**Proteins co-purifying with the MCP-BEL1-VP16x2 CRISPR activator versus unfused MCP in human HEK293T cells**

This MS2 coat protein (MCP) fusion carries the foamy virus BEL1 transactivation domain followed by two copies of the herpes simplex virus VP16 activation domain. In the study's screen, this combination was among those that impaired cell growth. The FLAG-tagged fusion was affinity-purified from HEK293T cells expressing dCas9 and a CXCR4-targeting guide and compared with FLAG-tagged MCP without activation domains.

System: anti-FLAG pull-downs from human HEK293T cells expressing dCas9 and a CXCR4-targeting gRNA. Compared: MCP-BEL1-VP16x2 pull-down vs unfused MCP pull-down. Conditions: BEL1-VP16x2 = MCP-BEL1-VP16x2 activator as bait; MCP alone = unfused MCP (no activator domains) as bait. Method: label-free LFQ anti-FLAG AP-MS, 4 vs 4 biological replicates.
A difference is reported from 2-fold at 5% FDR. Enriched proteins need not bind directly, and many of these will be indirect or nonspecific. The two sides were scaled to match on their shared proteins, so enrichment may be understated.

Of 656 proteins compared, 292 were enriched.

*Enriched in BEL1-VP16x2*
Gene	Protein name	Factor	Consistent replicates	q
MYH9	Myosin-9	1100x	4/4	2e-07
LRPPRC	Leucine-rich PPR motif-containing protein, mitochondrial	900x	4/4	1e-09
MYL12A/MYL12B/MYL9	Myosin regulatory light chain 12A	380x	4/4	2e-09
CPNE3	Copine-3	300x	4/4	8e-09
PYCR2	Pyrroline-5-carboxylate reductase 2	190x	4/4	4e-08
MYL6	Myosin light polypeptide 6	150x	4/4	1e-08
MTHFD1L	Monofunctional C1-tetrahydrofolate synthase, mitochondrial	110x	4/4	1e-06
MYH10	Myosin-10	90x	4/4	3e-09
COPA	Coatomer subunit alpha	61x	4/4	1e-07
SMC3	Structural maintenance of chromosomes protein 3	52x	4/4	3e-07
ACTG1	Actin, cytoplasmic 2	49x	4/4	5e-11
SND1	Staphylococcal nuclease domain-containing protein 1	48x	4/4	3e-06
ATAD3B	ATPase family AAA domain-containing protein 3B	47x	4/4	3e-05
SMC1A	Structural maintenance of chromosomes protein 1A	42x	4/4	4e-07
SLIRP	SRA stem-loop-interacting RNA-binding protein, mitochondrial	33x	4/4	9e-10
HADHB	Trifunctional enzyme subunit beta, mitochondrial	32x	4/4	1e-06
VDAC2	Non-selective voltage-gated ion channel VDAC2	32x	4/4	6e-07
SMARCA5	SWI/SNF-related matrix-associated actin-dependent regulator of chromatin subfamily A member 5	23x	4/4	4e-07
HADHA	Trifunctional enzyme subunit alpha, mitochondrial	23x	4/4	2e-05
IMMT	MICOS complex subunit MIC60	21x	4/4	4e-08
FLNB	Filamin-B	18x	4/4	2e-07
DYNC1H1	Cytoplasmic dynein 1 heavy chain 1	18x	4/4	1e-07
CHD4	Chromodomain-helicase-DNA-binding protein 4	17x	4/4	6e-07
CALM3/CALM2/CALM1	Calmodulin-3	17x	4/4	5e-11
SUGP2	SURP and G-patch domain-containing protein 2	17x	4/4	3e-07
RPN1	Dolichyl-diphosphooligosaccharide--protein glycosyltransferase subunit 1	14x	4/4	1e-07
DNAJA2	DnaJ homolog subfamily A member 2	14x	4/4	6e-08
MCM5	DNA replication licensing factor MCM5	13x	4/4	2e-07
MAGED2	Melanoma-associated antigen D2	13x	4/4	2e-07
COPB2	Coatomer subunit beta'	12x	4/4	4e-07
CLTC	Clathrin heavy chain 1	11x	4/4	1e-07
BSG	Basigin	10x	4/4	3e-06
ATP5F1B	ATP synthase F(1) complex subunit beta, mitochondrial	10x	4/4	2e-05
EPB41L2	Band 4.1-like protein 2	9.9x	4/4	1e-06
DNAJA1	DnaJ homolog subfamily A member 1	9.9x	4/4	0.0003
TMPO	Lamina-associated polypeptide 2, isoforms beta/gamma	9.7x	4/4	6e-06
MTA2	Metastasis-associated protein MTA2	9.1x	4/4	0.0007
SUPT16H	FACT complex subunit SPT16	8.7x	4/4	5e-06
PHB2	Prohibitin-2	7.9x	4/4	1e-07
ATP5F1A	ATP synthase F(1) complex subunit alpha, mitochondrial	7.6x	4/4	3e-08
SLC25A5	ADP/ATP translocase 2	7x	4/4	2e-08
TRIM28	Transcription intermediary factor 1-beta	6.9x	4/4	0.003
ANXA2/ANXA2P2	Annexin A2	6.4x	4/4	7e-06
KLC1	Kinesin light chain 1	6x	4/4	4e-05
EIF3B	Eukaryotic translation initiation factor 3 subunit B	5.7x	4/4	0.0003
FOCAD	Focadhesin	5.6x	4/4	0.0002
MTA1	Metastasis-associated protein MTA1	5.6x	4/4	0.0001
GTF2I	General transcription factor II-I	5.5x	4/4	1e-06
ATP5PO	ATP synthase peripheral stalk subunit OSCP, mitochondrial	5.3x	4/4	3e-06
VIM	Vimentin	5.3x	4/4	2e-08
HSPA4L	Heat shock 70 kDa protein 4L	5.2x	4/4	0.001
PRPF6	Pre-mRNA-processing factor 6	5.2x	4/4	1e-06
SLC25A6	ADP/ATP translocase 3	5.2x	4/4	4e-07
SSR4	Translocon-associated protein subunit delta	4.9x	4/4	2e-05
HSPH1	Heat shock protein 105 kDa	4.7x	4/4	0.0003
RPS27A/UBA52/UBB/…	Ubiquitin-ribosomal protein eS31 fusion protein	4.7x	4/4	2e-07
FASN	Fatty acid synthase	4.7x	4/4	5e-05
MRPS34	Small ribosomal subunit protein mS34	4.6x	4/4	1e-05
YWHAB	14-3-3 protein beta/alpha	4.5x	4/4	2e-06
ATP5F1C	ATP synthase F(1) complex subunit gamma, mitochondrial	4.3x	4/4	8e-06
PGRMC1	Membrane-associated progesterone receptor component 1	4.3x	4/4	3e-07
SSBP1	Single-stranded DNA-binding protein, mitochondrial	4.2x	4/4	1e-05
MRPS25	Small ribosomal subunit protein mS25	4.2x	4/4	4e-06
TUBA1C	Tubulin alpha-1C chain	4x	4/4	0.0001
MRPS22	Small ribosomal subunit protein mS22	3.9x	4/4	9e-06
MRPS17	Small ribosomal subunit protein uS17m	3.8x	4/4	2e-05
MRPS26	Small ribosomal subunit protein mS26	3.7x	4/4	2e-06
EIF3C/EIF3CL	Eukaryotic translation initiation factor 3 subunit C	3.6x	4/4	2e-06
SSR1	Translocon-associated protein subunit alpha	3.5x	4/4	0.0004
RFC3	Replication factor C subunit 3	3.5x	4/4	1e-05
LARS1	Leucine--tRNA ligase, cytoplasmic	3.5x	4/4	1e-06
KIF5B	Kinesin-1 heavy chain	3.5x	4/4	7e-05
MRPS27	Small ribosomal subunit protein mS27	3.4x	4/4	5e-06
CTNNA1	Catenin alpha-1	3.3x	4/4	7e-06
YWHAG	14-3-3 protein gamma	3.3x	4/4	2e-05
POLDIP3	Polymerase delta-interacting protein 3	3.3x	4/4	0.001
LIN7C	Protein lin-7 homolog C	3.3x	4/4	5e-05
RBM39	RNA-binding protein 39	3.2x	4/4	0.0002
CCAR1	Cell division cycle and apoptosis regulator protein 1	3.2x	4/4	3e-05
MAP4	Microtubule-associated protein 4	3.2x	4/4	0.005
RPA1	Replication protein A 70 kDa DNA-binding subunit	3.1x	4/4	1e-06
LRRC59	Leucine-rich repeat-containing protein 59	3.1x	4/4	4e-06
YWHAE	14-3-3 protein epsilon	3.1x	4/4	8e-08
TUBB6	Tubulin beta-6 chain	3x	4/4	7e-05
YWHAZ	14-3-3 protein zeta/delta	3x	4/4	1e-07
CAPZB	F-actin-capping protein subunit beta	3x	4/4	4e-07
NONO	Non-POU domain-containing octamer-binding protein	3x	4/4	1e-06
YWHAQ	14-3-3 protein theta	3x	4/4	8e-06
PSMA6	Proteasome subunit alpha type-6	3x	4/4	4e-05
TIMM50	Mitochondrial import inner membrane translocase subunit TIM50	2.9x	4/4	4e-06
AVEN	Cell death regulator Aven	2.9x	4/4	0.001
CSDE1	Cold shock domain-containing protein E1	2.8x	4/4	0.0003
NKRF	NF-kappa-B-repressing factor	2.8x	4/4	0.001
RFC4	Replication factor C subunit 4	2.8x	4/4	1e-05
PRPF4	U4/U6 small nuclear ribonucleoprotein Prp4	2.8x	4/4	4e-05
TFAM	Transcription factor A, mitochondrial	2.8x	4/4	4e-05
SF3B3	Splicing factor 3B subunit 3	2.7x	4/4	1e-07
EIF3D	Eukaryotic translation initiation factor 3 subunit D	2.7x	4/4	7e-06
SFPQ	Splicing factor, proline- and glutamine-rich	2.7x	4/4	6e-07
RBBP4	Histone-binding protein RBBP4	2.6x	4/4	2e-07
IARS1	Isoleucine--tRNA ligase, cytoplasmic	2.6x	4/4	3e-05
PSMD1	26S proteasome non-ATPase regulatory subunit 1	2.5x	4/4	0.001
AIFM1	Apoptosis-inducing factor 1, mitochondrial	2.5x	4/4	4e-06
SET/SETSIP	Protein SET	2.5x	4/4	2e-06
TUBB2B	Tubulin beta-2B chain	2.5x	4/4	1e-06
CTTN	Src substrate cortactin	2.3x	4/4	2e-05
CFL1	Cofilin-1	2.3x	4/4	1e-06
VCP	Transitional endoplasmic reticulum ATPase	2.3x	4/4	9e-06
ELOB	Elongin-B	2.3x	4/4	8e-05
PSMD3	26S proteasome non-ATPase regulatory subunit 3	2.3x	4/4	2e-05
TAF4	Transcription initiation factor TFIID subunit 4	2.3x	4/4	0.005
CAPZA1	F-actin-capping protein subunit alpha-1	2.3x	4/4	1e-06
EIF3I	Eukaryotic translation initiation factor 3 subunit I	2.3x	4/4	4e-05
RBBP7	Histone-binding protein RBBP7	2.3x	4/4	0.0003
MRPS16	Small ribosomal subunit protein bS16m	2.2x	4/4	0.0001
PPIL1	Peptidyl-prolyl cis-trans isomerase-like 1	2.2x	4/4	1e-05
NUDC	Nuclear migration protein nudC	2.2x	4/4	0.0002
HSD17B4	Peroxisomal multifunctional enzyme type 2	2.2x	4/4	0.0003
PRMT1	Protein arginine N-methyltransferase 1	2.2x	4/4	0.002
LMNB1	Lamin-B1	2.2x	4/4	8e-06
SF3B6	Splicing factor 3B subunit 6	2.2x	4/4	0.002
YWHAH	14-3-3 protein eta	2.1x	4/4	0.0002
NOP58	Nucleolar protein 58	2.1x	4/4	0.0003
HAX1	HCLS1-associated protein X-1	2x	4/4	0.0005
PSMC2	26S proteasome regulatory subunit 7	2x	4/4	0.001

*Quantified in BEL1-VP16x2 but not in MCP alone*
Gene	Protein	Replicates detected
MTHFD1	C-1-tetrahydrofolate synthase, cytoplasmic	4/4
LIMA1	LIM domain and actin-binding protein 1	4/4
DECR1	2,4-dienoyl-CoA reductase [(3E)-enoyl-CoA-producing], mitochondrial	4/4
MYO6	Unconventional myosin-VI	4/4
ACAD11	Acyl-CoA dehydrogenase family member 11	4/4
TRRAP	Transformation/transcription domain-associated protein	4/4
PPP1R12A	Protein phosphatase 1 regulatory subunit 12A	4/4
ANXA6	Annexin A6	4/4
CORO1C	Coronin-1C	4/4
AMOT	Angiomotin	4/4
FLII	Protein flightless-1 homolog	4/4
LRRFIP2	Leucine-rich repeat flightless-interacting protein 2	4/4
SPECC1L	Cytospin-A	4/4
MYO1C	Unconventional myosin-Ic	4/4
PDCD11	Protein RRP5 homolog	4/4
SPTAN1	Spectrin alpha chain, non-erythrocytic 1	4/4
LMO7	LIM domain only protein 7	4/4
EHHADH	Peroxisomal bifunctional enzyme	4/4
CREBBP	CREB-binding protein	4/4
GLG1	Golgi apparatus protein 1	4/4
TOM1L2	TOM1-like protein 2	4/4
ATP1A1	Sodium/potassium-transporting ATPase subunit alpha-1	4/4
ACTN4	Alpha-actinin-4	4/4
MYH14	Myosin-14	4/4
TMOD3	Tropomodulin-3	4/4
ACAD8	Isobutyryl-CoA dehydrogenase, mitochondrial	4/4
IQGAP1	Ras GTPase-activating-like protein IQGAP1	4/4
CC2D1A	Coiled-coil and C2 domain-containing protein 1A	4/4
PPP1R9B	Neurabin-2	4/4
ACAD9	Complex I assembly factor ACAD9, mitochondrial	4/4
PDCD6IP	Programmed cell death 6-interacting protein	4/4
MYL1/MYL3	Myosin light chain 1/3, skeletal muscle isoform	4/4
BANF1	Barrier-to-autointegration factor	4/4
GNB1	Guanine nucleotide-binding protein G(I)/G(S)/G(T) subunit beta-1	4/4
SPTBN1	Spectrin beta chain, non-erythrocytic 1	4/4
TOM1	Target of Myb1 membrane trafficking protein	4/4
PPP1CB	Serine/threonine-protein phosphatase PP1-beta catalytic subunit	4/4
GNAI2	Guanine nucleotide-binding protein G(i) subunit alpha-2	4/4
IRS4	Insulin receptor substrate 4	4/4
IQGAP2	Ras GTPase-activating-like protein IQGAP2	4/4
SLC25A13	Electrogenic aspartate/glutamate antiporter SLC25A13, mitochondrial	4/4
SMARCA4	SWI/SNF-related matrix-associated actin-dependent regulator of chromatin subfamily A member 4	4/4
ANXA11	Annexin A11	4/4
POLRMT	DNA-directed RNA polymerase, mitochondrial	4/4
EP300	Histone acetyltransferase p300	4/4
MYO1D	Unconventional myosin-Id	4/4
PAWR	PRKC apoptosis WT1 regulator protein	4/4
MYO18A	Unconventional myosin-XVIIIa	4/4
TPM3	Tropomyosin alpha-3 chain	4/4
AP2M1	AP-2 complex subunit mu	4/4
ABCD3	ATP-binding cassette sub-family D member 3	4/4
GTF3C1	General transcription factor 3C polypeptide 1	4/4
SLC16A1	Monocarboxylate transporter 1	4/4
PTOV1	Prostate tumor-overexpressed gene 1 protein	4/4
WDR1	WD repeat-containing protein 1	4/4
KAT2A	Histone acetyltransferase KAT2A	4/4
RCN2	Reticulocalbin-2	4/4
GNG12	Guanine nucleotide-binding protein G(I)/G(S)/G(O) subunit gamma-12	4/4
SPECC1	Cytospin-B	4/4
VDAC3	Non-selective voltage-gated ion channel VDAC3	4/4
TOLLIP	Toll-interacting protein	4/4
CDC73	Parafibromin	4/4
TBL2	Transducin beta-like protein 2	4/4
ULBP2/RAET1L/RAET1G	UL16-binding protein 2	4/4
CKAP5	Cytoskeleton-associated protein 5	4/4
TMED10	Transmembrane emp24 domain-containing protein 10	4/4
DHRS7B	Dehydrogenase/reductase SDR family member 7B	4/4
SLC25A11	Mitochondrial 2-oxoglutarate/malate carrier protein	4/4
NEXN	Nexilin	4/4
TMED9	Transmembrane emp24 domain-containing protein 9	4/4
RPN2	Dolichyl-diphosphooligosaccharide--protein glycosyltransferase subunit 2	4/4
SLC25A3	Solute carrier family 25 member 3	4/4
ATP2A2	Sarcoplasmic/endoplasmic reticulum calcium ATPase 2	4/4
AP2B1	AP-2 complex subunit beta	4/4
LBR	Delta(14)-sterol reductase LBR	4/4
CKAP4	Cytoskeleton-associated protein 4	4/4
TAF5L	TAF5-like RNA polymerase II p300/CBP-associated factor-associated factor 65 kDa subunit 5L	4/4
PEF1	Peflin	4/4
NDUFS1	NADH-ubiquinone oxidoreductase 75 kDa subunit, mitochondrial	4/4
CSNK1A1	Casein kinase I isoform alpha	4/4
UQCRC2	Cytochrome b-c1 complex subunit 2, mitochondrial	4/4
DDOST	Dolichyl-diphosphooligosaccharide--protein glycosyltransferase 48 kDa subunit	4/4
ACLY	ATP-citrate synthase	4/4
AIF1L	Allograft inflammatory factor 1-like	4/4
TOP2B	DNA topoisomerase 2-beta	4/4
MT-CO2	Cytochrome c oxidase subunit 2	4/4
TOMM22	Mitochondrial import receptor subunit TOM22 homolog	4/4
SUPT20H	Transcription factor SPT20 homolog	4/4
ATP5PB	ATP synthase peripheral stalk subunit b, mitochondrial	4/4
PPP1R9A	Neurabin-1	4/4
ESYT2	Extended synaptotagmin-2	4/4
FHOD1	FH1/FH2 domain-containing protein 1	4/4
VAPA	Vesicle-associated membrane protein-associated protein A	4/4
VAPB	Vesicle-associated membrane protein-associated protein B/C	4/4
CAMSAP3	Calmodulin-regulated spectrin-associated protein 3	4/4
HCFC1	Host cell factor 1	4/4
COX4I1	Cytochrome c oxidase subunit 4 isoform 1, mitochondrial	4/4
DOCK7	Dedicator of cytokinesis protein 7	4/4
GATAD2A	Transcriptional repressor p66-alpha	4/4
PGAM5	Serine/threonine-protein phosphatase PGAM5, mitochondrial	4/4
GNB2/GNB4	Guanine nucleotide-binding protein G(I)/G(S)/G(T) subunit beta-2	4/4
TJP1	Tight junction protein 1	4/4
SUPT5H	Transcription elongation factor SPT5	4/4
PPP1CA	Serine/threonine-protein phosphatase PP1-alpha catalytic subunit	4/4
PPP1CC	Serine/threonine-protein phosphatase PP1-gamma catalytic subunit	4/4
TPM1	Tropomyosin alpha-1 chain	4/4
CAD	Multifunctional protein CAD	4/4
GLIPR2	Golgi-associated plant pathogenesis-related protein 1	4/4
ALDH3A2	Aldehyde dehydrogenase family 3 member A2	4/4
SFXN1	Sideroflexin-1	4/4
LUZP1	Leucine zipper protein 1	4/4
MED14	Mediator of RNA polymerase II transcription subunit 14	4/4
KRT18	Keratin, type I cytoskeletal 18	4/4
MYL6B	Myosin light chain 6B	4/4
AP1M1	AP-1 complex subunit mu-1	4/4
MYO5A	Unconventional myosin-Va	4/4
MED4	Mediator of RNA polymerase II transcription subunit 4	4/4
YTHDF2	YTH domain-containing family protein 2	4/4
ATP1B3	Sodium/potassium-transporting ATPase subunit beta-3	4/4
TADA1	Transcriptional adapter 1	4/4
FAF2	FAS-associated factor 2	4/4
CHCHD3	MICOS complex subunit MIC19	4/4
TMOD1	Tropomodulin-1	4/4
KRT8	Keratin, type II cytoskeletal 8	4/4
ANXA7	Annexin A7	4/4
SLC25A1	Tricarboxylate transport protein, mitochondrial	4/4
NDUFA4	Cytochrome c oxidase subunit NDUFA4	4/4
ERLIN2	Erlin-2	4/4
PLK1	Serine/threonine-protein kinase PLK1	4/4
SSR3	Translocon-associated protein subunit gamma	4/4
GNAI3	Guanine nucleotide-binding protein G(i) subunit alpha-3	4/4
GTF3C3	General transcription factor 3C polypeptide 3	4/4
ERGIC1	Endoplasmic reticulum-Golgi intermediate compartment protein 1	4/4
TMED5	Transmembrane emp24 domain-containing protein 5	4/4
UNC45A	Protein unc-45 homolog A	4/4
POLR2A	DNA-directed RNA polymerase II subunit RPB1	4/4
TADA3	Transcriptional adapter 3	4/4
TAF6L	TAF6-like RNA polymerase II p300/CBP-associated factor-associated factor 65 kDa subunit 6L	4/4
CORO2A	Coronin-2A	4/4
PFKM	ATP-dependent 6-phosphofructokinase, muscle type	4/4
PRKCA	Protein kinase C alpha type	4/4
SMC2	Structural maintenance of chromosomes protein 2	4/4
TAF9B/TAF9	Transcription initiation factor TFIID subunit 9B	4/4
GFPT1	Glutamine--fructose-6-phosphate aminotransferase [isomerizing] 1	4/4
THOC2	THO complex subunit 2	4/4
MTCH1	Mitochondrial carrier homolog 1	4/4
HABP4	Intracellular hyaluronan-binding protein 4	4/4
MBD3	Methyl-CpG-binding domain protein 3	4/4
DNAJA3	DnaJ homolog subfamily A member 3, mitochondrial	4/4
MED25	Mediator of RNA polymerase II transcription subunit 25	4/4
GNAS	Guanine nucleotide-binding protein G(s) subunit alpha isoforms short	4/4
NDUFA8	NADH dehydrogenase [ubiquinone] 1 alpha subcomplex subunit 8	4/4
AP3B1	AP-3 complex subunit beta-1	4/4
SRPRA	Signal recognition particle receptor subunit alpha	4/4
CORO1B	Coronin-1B	4/4
COX5B	Cytochrome c oxidase subunit 5B, mitochondrial	4/4
TMEM33	Transmembrane protein 33	4/4
GTF3C5	General transcription factor 3C polypeptide 5	4/4
TTF2	Transcription termination factor 2	4/4
UQCRC1	Cytochrome b-c1 complex subunit 1, mitochondrial	4/4
ATP5PD	ATP synthase peripheral stalk subunit d, mitochondrial	4/4
BPTF	Nucleosome-remodeling factor subunit BPTF	4/4
RAB13	Ras-related protein Rab-13	4/4
EDC3	Enhancer of mRNA-decapping protein 3	4/4
ARHGEF2	Rho guanine nucleotide exchange factor 2	4/4
EIF3G	Eukaryotic translation initiation factor 3 subunit G	4/4
ATP6V0D1	V-type proton ATPase subunit d 1	4/4

Non-muscle myosin II heavy and light chains (MYH9, MYH10, MYL12, MYL6), actin and many actin regulators (PPP1R12A, LIMA1, CORO1C, FLII, AMOT) dominate the enriched set. Mitochondrial proteins such as LRPPRC, HADHA/B and SLIRP are also strongly enriched. Actomyosin and mitochondrial proteins are also common background in FLAG pull-downs, so some of this may reflect stickier binding rather than specific partners.